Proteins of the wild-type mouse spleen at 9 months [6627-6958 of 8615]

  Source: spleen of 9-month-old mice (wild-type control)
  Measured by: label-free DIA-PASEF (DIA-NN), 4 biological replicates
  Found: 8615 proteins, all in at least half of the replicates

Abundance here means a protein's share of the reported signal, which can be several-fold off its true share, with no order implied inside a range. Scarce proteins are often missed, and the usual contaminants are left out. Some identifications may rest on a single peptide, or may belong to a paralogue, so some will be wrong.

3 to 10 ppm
  4930523C07Rik RIKEN cDNA 4930523C07 gene
  Abca3 Phospholipid-transporting ATPase ABCA3
  Abca8b ABC-type organic anion transporter ABCA8B
  Abitram Protein Abitram
  Accs 1-aminocyclopropane-1-carboxylate synthase-like protein 1
  Adat3 Probable inactive tRNA-specific adenosine deaminase-like protein 3
  Adcy6 Adenylate cyclase type 6
  Adgrf5 Adhesion G protein-coupled receptor F5
  Adgrg1 Adhesion G-protein coupled receptor G1
  Ahdc1 Transcription factor Gibbin
  Akap7 A-kinase anchor protein 7 isoform gamma
  Aldh1a2 Retinal dehydrogenase 2
  Alg1 Chitobiosyldiphosphodolichol beta-mannosyltransferase
  Alkbh6 Probable RNA/DNA demethylase ALKBH6
  Angptl2 Angiopoietin-related protein 2
  Ankh Mineralization regulator ANKH
  Ankmy2 Ankyrin repeat and MYND domain-containing protein 2
  Ankrd54 Ankyrin repeat domain-containing protein 54
  Antkmt Adenine nucleotide translocase lysine N-methyltransferase
  Arap3 Arf-GAP with Rho-GAP domain, ANK repeat and PH domain-containing protein 3
  Arf1 ADP-ribosylation factor 1
  Arhgap26 Rho GTPase-activating protein 26
  Arhgap39 Rho GTPase-activating protein 39
  Arhgef5 Rho guanine nucleotide exchange factor 5
  Arrdc1 Arrestin domain-containing protein 1
  Arsk Arylsulfatase K
  Asb1 Ankyrin repeat and SOCS box protein 1
  Asgr2 Asialoglycoprotein receptor 2
  Atl1 Atlastin-1
  Atp6ap2 Renin receptor
  Atp7a Copper-transporting ATPase 1
  Atp9a Probable phospholipid-transporting ATPase IIA
  Atxn7l3b Ataxin-7-like protein 3B
  B3gat3 Galactosylgalactosylxylosylprotein 3-beta-glucuronosyltransferase 3
  B3GNT2 N-acetyllactosaminide beta-1,3-N-acetylglucosaminyltransferase 2
  Bcar3 Breast cancer anti-estrogen resistance protein 3 homolog
  Bcl11b B-cell lymphoma/leukemia 11B
  Bcl2 Apoptosis regulator Bcl-2
  Blk Tyrosine-protein kinase Blk
  Btnl10 Butyrophilin-like protein 10
  C1ra Complement C1r-A subcomponent
  C5ar1 C5a anaphylatoxin chemotactic receptor 1
  Camsap2 Calmodulin-regulated spectrin-associated protein 2
  Ccnb1 G2/mitotic-specific cyclin-B1
  Ccndbp1 Cyclin-D1-binding protein 1
  Ccnh Cyclin-H
  Cd244 Natural killer cell receptor 2B4
  Cdc42bpg Serine/threonine-protein kinase MRCK gamma
  Cdh17 Cadherin-17
  Cdk10 Cyclin-dependent kinase 10
  Cdk12 Cyclin-dependent kinase 12
  Cebpb CCAAT/enhancer-binding protein beta
  CEFIP Cardiac-enriched FHL2-interacting protein
  Cep135 Centrosomal protein of 135 kDa
  Cep192 Centrosomal protein 192
  Chaf1a Chromatin assembly factor 1 subunit A
  Chga Chromogranin-A
  Chmp6 Charged multivesicular body protein 6
  Chst1 Carbohydrate sulfotransferase 1
  Chst12 Carbohydrate sulfotransferase 12
  Cisd3 CDGSH iron-sulfur domain-containing protein 3, mitochondrial
  Cldnd1 Claudin domain-containing protein 1
  Clec4a3 C-type lectin domain family 4, member a3
  Clec4f C-type lectin domain family 4 member F
  Clec7a C-type lectin domain family 7 member A
  Clmn Calmin
  Cma1 Chymase
  Cmklr1 Chemerin-like receptor 1
  Cntfr Ciliary neurotrophic factor receptor subunit alpha
  Col5a3 Collagen type V alpha 3 chain
  Cpb2 Carboxypeptidase B2
  Cpeb4 Cytoplasmic polyadenylation element-binding protein 4
  Creld1 Protein disulfide isomerase Creld1
  Crlf2 Cytokine receptor-like factor 2
  Csrp3 Cysteine and glycine-rich protein 3
  Cttnbp2 Cortactin-binding protein 2
  Cyp4f16 Uncharacterized protein
  Dchs1 Protocadherin-16
  Dctn5 Dynactin subunit 5
  Dcun1d4 DCN1-like protein 4
  Depdc7 DEP domain-containing protein 7
  Dgkg Diacylglycerol kinase gamma
  Dhrs13 Dehydrogenase/reductase SDR family member 13
  Dhrsx Polyprenol dehydrogenase
  Dhx35 Probable ATP-dependent RNA helicase DHX35
  Dnajc15 DnaJ homolog subfamily C member 15
  Dnajc16 DnaJ homolog subfamily C member 16
  Dnajc6 Auxilin
  Dnlz DNL-type zinc finger protein
  Ecd Protein ecdysoneless homolog
  Elmod2 ELMO domain-containing protein 2
  Fam117a Protein FAM117A
  Fancd2 Fanconi anemia group D2 protein homolog
  Fbxl20 F-box/LRR-repeat protein 20
  Fcf1 rRNA-processing protein FCF1 homolog
  Fpr2 Formyl peptide receptor 2
  Fuom Fucose mutarotase
  Gab2 GRB2-associated-binding protein 2
  Gemin6 Gem-associated protein 6
  Ggt1 Glutathione hydrolase 1 proenzyme
  Glmn Glomulin
  Gm17949 Predicted gene, 17949
  Gon4l GON-4-like protein
  Gpr107 Protein GPR107
  Gpsm1 G-protein-signaling modulator 1
  Gramd2b GRAM domain-containing protein 2B
  Grb10 Growth factor receptor-bound protein 10
  Grk5 G protein-coupled receptor kinase 5
  Gstm7 Glutathione S-transferase Mu 7
  Hacd2 Very-long-chain (3R)-3-hydroxyacyl-CoA dehydratase 2
  Hdac5 Histone deacetylase 5
  Heatr5a HEAT repeat-containing protein 5A
  Hgfac Hepatocyte growth factor activator serine protease
  Hmbox1 Homeobox-containing protein 1
  Hmgxb4 High mobility group protein 2-like 1
  Hmmr Hyaluronan mediated motility receptor
  Hsf1 Heat shock factor protein 1
  Icoslg ICOS ligand
  IgG1 TS1 VH Gamma heavy chain variable region
  Ighv1-62-1 Immunoglobulin heavy variable 1-62-1
  Ighv2-9-1 Immunoglobulin heavy variable 2-9-1
  Igkv13-84 Immunoglobulin kappa chain variable 13-84
  Igkv19-93 Immunoglobulin kappa chain variable 19-93
  Igkv4-63 Immunoglobulin kappa variable 4-63
  Iigp1b LOC435565 protein
  Ikbip Inhibitor of nuclear factor kappa-B kinase-interacting protein
  Inafm2 InaF motif containing 2
  Ing3 Inhibitor of growth protein 3
  Inip SOSS complex subunit C
  Ints2 Integrator complex subunit 2
  Ints8 Integrator complex subunit 8
  Isoc2b Isochorismatase domain-containing protein 2B
  Itgb2l Integrin beta-2-like protein
  Jak2 Tyrosine-protein kinase JAK2
  Jakmip1 Janus kinase and microtubule-interacting protein 1
  Kansl2 KAT8 regulatory NSL complex subunit 2
  Katnb1 Katanin p80 WD40 repeat-containing subunit B1
  Kcmf1 E3 ubiquitin-protein ligase KCMF1
  Kdm6a Lysine-specific demethylase 6A
  Khdc4 KH homology domain-containing protein 4
  Klhl9 Kelch-like protein 9
  Lamtor4 Ragulator complex protein LAMTOR4
  Lgals7 Galectin-7
  Lpin2 Phosphatidate phosphatase LPIN2
  Lsm14b Protein LSM14 homolog B
  Ltc4s Leukotriene C4 synthase
  Maged1 Melanoma-associated antigen D1
  Magi1 Membrane-associated guanylate kinase, WW and PDZ domain-containing protein 1
  Map4k3 Mitogen-activated protein kinase kinase kinase kinase 3
  Map6 Microtubule-associated protein 6
  Mapda N6-Methyl-AMP deaminase
  Mark3 MAP/microtubule affinity-regulating kinase 3
  Mcrip2 MAPK regulated corepressor interacting protein 2
  Mea1 Male-enhanced antigen 1
  Med22 Mediator of RNA polymerase II transcription subunit 22
  Med27 Mediator of RNA polymerase II transcription subunit 27
  Mettl14 N(6)-adenosine-methyltransferase non-catalytic subunit METTL14
  Mettl9 Protein-L-histidine N-pros-methyltransferase
  Mfsd1 Lysosomal dipeptide transporter MFSD1
  Mier3 Mesoderm induction early response protein 3
  Mlf2 Myeloid leukemia factor 2
  Mlh1 DNA mismatch repair protein Mlh1
  Mob3a MOB kinase activator 3A
  Mpp7 MAGUK p55 subfamily member 7
  Mrgbp MRG/MORF4L-binding protein
  Mrpl10 Large ribosomal subunit protein uL10m
  Mrpl32 Large ribosomal subunit protein bL32m
  Mrpl33 Large ribosomal subunit protein bL33m
  Mrpl48 Large ribosomal subunit protein mL48
  Mrpl57 Large ribosomal subunit protein mL63
  Mrps21 Small ribosomal subunit protein bS21m
  Msl1 Male-specific lethal 1 homolog
  Msln Mesothelin
  mt-Nd2 NADH-ubiquinone oxidoreductase chain 2
  Mtf2 Metal-response element-binding transcription factor 2
  Mthfd2l Bifunctional methylenetetrahydrofolate dehydrogenase/cyclohydrolase 2, mitochondrial
  Mthfr Methylenetetrahydrofolate reductase (NADPH)
  Mtrfr Mitochondrial translation release factor in rescue
  Mvb12a Multivesicular body subunit 12A
  Ncbp2as2 Ncbp2 antisense 2 (head to head)
  Ncoa4 Nuclear receptor coactivator 4
  Ncoa7 Nuclear receptor coactivator 7
  Nemp1 Nuclear envelope integral membrane protein 1
  Nepro Nucleolus and neural progenitor protein
  Nfix Nuclear factor 1 X-type
  Nfkbia NF-kappa-B inhibitor alpha
  Nfkbib NF-kappa-B inhibitor beta
  Nfrkb Nuclear factor related to kappa-B-binding protein
  Nfx1 Transcriptional repressor NF-X1
  Nhsl3 NHS-like protein 3
  Nin Ninein
  Nkrf NF-kappa-B-repressing factor
  Npr1 Atrial natriuretic peptide receptor 1
  Npy Pro-neuropeptide Y
  Nr2f2 COUP transcription factor 2
  Nsmce4a Non-structural maintenance of chromosomes element 4
  Numbl Numb-like protein
  Osbpl3 Oxysterol-binding protein-related protein 3
  P2rx1 P2X purinoceptor 1
  Pard6b Partitioning defective 6 homolog beta
  Patl1 Protein PAT1 homolog 1
  Pclaf PCNA-associated factor
  Pcp4l1 Purkinje cell protein 4-like protein 1
  Pde1b Dual specificity calcium/calmodulin-dependent 3',5'-cyclic nucleotide phosphodiesterase 1B
  Pdzd11 PDZ domain-containing protein 11
  Pex11a Peroxisomal membrane protein 11A
  Phf14 PHD finger protein 14
  Pknox1 Homeobox protein PKNOX1
  Plch2 Phosphoinositide phospholipase C
  Plxna4 Plexin-A4
  Polr3f DNA-directed RNA polymerase III subunit RPC6
  Pomt1 Protein O-mannosyl-transferase 1
  Ppm1d Protein phosphatase 1D
  Ppp1r13l RelA-associated inhibitor
  Ppp2r2d Serine/threonine-protein phosphatase 2A 55 kDa regulatory subunit B delta isoform
  Prg3 Proteoglycan 3
  Prpf40b Pre-mRNA-processing factor 40 homolog B
  Ptgir Prostacyclin receptor
  Ptprk Receptor-type tyrosine-protein phosphatase kappa
  Q3U452 ATP synthase subunit alpha
  Q8K3G7
  Q9CQ90 Uncharacterized protein C9orf85 homolog
  Q9D9H8 Mitochondrial protein C2orf69 homolog
  Qtrt2 Queuine tRNA-ribosyltransferase accessory subunit 2
  R3hcc1l Coiled-coil domain-containing protein R3HCC1L
  Rab13 Ras-related protein Rab-13
  Rab23 Ras-related protein Rab-23
  Rab2b Ras-related protein Rab-2B
  Rab37 Ras-related protein Rab-37
  Rab3a Ras-related protein Rab-3A
  Rai1 Retinoic acid-induced protein 1
  Rapgef5 Rap guanine nucleotide exchange factor 5
  Rarres2 Retinoic acid receptor responder protein 2
  Rasal1 RasGAP-activating-like protein 1
  Rbfa Putative ribosome-binding factor A, mitochondrial
  Rbsn Rabenosyn-5
  Rft1 Man(5)GlcNAc(2)-PP-dolichol translocation protein RFT1
  Rgcc Regulator of cell cycle RGCC
  Rgs12 Regulator of G-protein signaling 12
  Rhag Ammonium transporter Rh type A
  Ripor3 RIPOR family member 3
  RO60 RNA-binding protein Ro60
  Robo2 Roundabout homolog 2
  Rreb1 Ras-responsive element-binding protein 1
  Rsbn1 Lysine-specific demethylase 9
  Rtn2 Reticulon-2
  Sbf2 Myotubularin-related protein 13
  Serpina3b Serine protease inhibitor A3B
  Serpina3f Serine protease inhibitor A3F
  Shld2 Shieldin complex subunit 2
  Slc12a6 Solute carrier family 12 member 6
  Slc25a19 Mitochondrial thiamine pyrophosphate carrier
  Slc25a25 Mitochondrial adenyl nucleotide antiporter SLC25A25
  Slc25a32 Solute carrier family 25 member 32
  Slc25a40 Mitochondrial glutathione transporter SLC25A40
  Slc28a2 Sodium/nucleoside cotransporter 2
  Slc30a6 Zinc transporter 6
  Slc35b1 Solute carrier family 35 member B1
  Slc35b2 Adenosine 3'-phospho 5'-phosphosulfate transporter 1
  Slc35f6 Solute carrier family 35 member F6
  Slc38a1 Sodium-coupled neutral amino acid symporter 1
  Slc4a7 Sodium bicarbonate cotransporter 3
  Slc67a1 Solute carrier family 22 member 18
  Slc9a7 Sodium/hydrogen exchanger 7
  Slpi Antileukoproteinase
  Smcr8 Guanine nucleotide exchange protein SMCR8
  Smim11 Small integral membrane protein 11
  Smyd2 N-lysine methyltransferase SMYD2
  Smyd3 Histone-lysine N-methyltransferase SMYD3
  Snx14 Sorting nexin-14
  Snx33 Sorting nexin-33
  Snx8 Sorting nexin-8
  Sparcl1 SPARC-like protein 1
  Spg11 Spatacsin
  Spty2d1 Protein SPT2 homolog
  Srp19 Signal recognition particle 19 kDa protein
  Ssh2 Protein phosphatase Slingshot homolog 2
  St3gal5 Lactosylceramide alpha-2,3-sialyltransferase
  Taf10 Transcription initiation factor TFIID subunit 10
  Tafazzin Tafazzin
  Tagln3 Transgelin-3
  Tanc1 Protein TANC1
  Tbp TATA-box-binding protein
  Tbxa2r Thromboxane A2 receptor
  Telo2 Telomere length regulation protein TEL2 homolog
  Tfcp2 Alpha-globin transcription factor CP2
  Th Tyrosine 3-monooxygenase
  Them4 Acyl-coenzyme A thioesterase THEM4
  Them7 Novel Thioesterase superfamily domain and Saposin A-type domain containing protein (0610012H03Rik)
  Timm23 Mitochondrial import inner membrane translocase subunit Tim23
  Tmem131 Transmembrane protein 131
  Tmem143 Transmembrane protein 143
  Tmem167b Protein kish-B
  Tmem186 Transmembrane protein 186
  Tmem201 Transmembrane protein 201
  Tmem223 Transmembrane protein 223
  Tmem230 Transmembrane protein 230
  Tnip2 TNFAIP3-interacting protein 2
  Tnrc6c Trinucleotide repeat-containing gene 6C protein
  Tor2a Torsin-2A
  Traf2 TNF receptor-associated factor 2
  Trim32 E3 ubiquitin-protein ligase TRIM32
  Trmt10a tRNA methyltransferase 10 homolog A
  Tsc1 Hamartin
  Tsc22d2 TSC22 domain family protein 2
  Tulp3 Tubby-related protein 3
  Tut1 Speckle targeted PIP5K1A-regulated poly(A) polymerase
  Tvp23b Golgi apparatus membrane protein TVP23 homolog B
  Ulk1 Serine/threonine-protein kinase ULK1
  Upp1 Uridine phosphorylase 1
  Urad 2-oxo-4-hydroxy-4-carboxy-5-ureidoimidazoline decarboxylase
  Usb1 U6 snRNA phosphodiesterase 1
  Usp32 Ubiquitin carboxyl-terminal hydrolase 32
  Usp34 Ubiquitin carboxyl-terminal hydrolase 34
  Vav3 Guanine nucleotide exchange factor VAV3
  Vcpkmt Protein N-lysine methyltransferase METTL21D
  Vhl von Hippel-Lindau disease tumor suppressor
  Wbp4 WW domain-binding protein 4
  Wls Protein wntless homolog
  Xpc DNA repair protein complementing XP-C cells homolog
  Yae1d1 Essential protein Yae1 N-terminal domain-containing protein
  Yif1a Protein YIF1A
  Zfp36l2 mRNA decay activator protein ZFP36L2
  Zfp512b Zinc finger protein 512B
  Zfp871 Zinc finger protein 871
  Zfyve26 Zinc finger FYVE domain-containing protein 26
  Zhx1 Zinc fingers and homeoboxes protein 1
  Znf22 Zinc finger protein 22
  Znf385a Zinc finger protein 385A
  Znf652 Zinc finger protein 652
  Zng1 Zinc-regulated GTPase metalloprotein activator 1
  Zswim8 Zinc finger SWIM domain-containing protein 8